# TG 16:0_18:1_20:5

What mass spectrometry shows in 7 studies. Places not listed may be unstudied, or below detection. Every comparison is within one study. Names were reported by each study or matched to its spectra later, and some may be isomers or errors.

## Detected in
* liver (Mus musculus); 2 studies
* skeletal muscle (Danio rerio); 1 study
* HEK293 cells (Homo sapiens); 1 study
* subcutaneous adipose tissue (Homo sapiens); 1 study
* visceral adipose tissue (Homo sapiens); 1 study
* HCT116 spheroids (Homo sapiens); 1 study
* HT-29 spheroids (Homo sapiens); 1 study
* blood plasma (Homo sapiens); 1 study
* lung (Mus musculus); 1 study
* lung (Mus musculus with Mycobacterium tuberculosis); 1 study
* brain (Mus musculus); 1 study

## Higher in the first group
* diabetic kidney disease vs healthy control [blood plasma of adult human donors]: 1.6× (n=15)
* cerulenin (IC50, 48 h) vs control [human HCT 116 colorectal cancer spheroids]: 1.5× (n=5)
* obese vs lean, subcutaneous depot [subcutaneous white adipose tissue pools from humans]: 2.9× (n=3)
* obese vs lean, visceral depot [visceral white adipose tissue pools from humans]: 1.7× (n=3)